**Streptomyces coelicolor SCO5090 – Actinorhodin polyketide synthase bifunctional cyclase/dehydratase**

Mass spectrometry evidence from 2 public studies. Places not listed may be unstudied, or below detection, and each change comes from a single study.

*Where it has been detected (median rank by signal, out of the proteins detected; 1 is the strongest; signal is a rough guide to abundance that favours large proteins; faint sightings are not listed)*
- cultured cells — rank 1100 of 2000 (1 study)

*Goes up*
- strain 2H1A vs wild type [Streptomyces coelicolor colonies grown on SFM agar]: 28x (n=3)
- strain 2H1I vs wild type [Streptomyces coelicolor colonies grown on SFM agar]: 31x (n=3)
- strain 8H1B vs wild type [Streptomyces coelicolor colonies grown on SFM agar]: 130x (n=3)
- strain 9H1A vs wild type [Streptomyces coelicolor colonies grown on SFM agar]: 42x (n=3)
- strain 9H1B vs wild type [Streptomyces coelicolor colonies grown on SFM agar]: 120x (n=3)
- atrA overexpression vs empty vector, both in scbA deletion strain, 27 h [Streptomyces coelicolor A3(2) scbA deletion strains grown on solid 79NG medium]: 8.7x (n=3)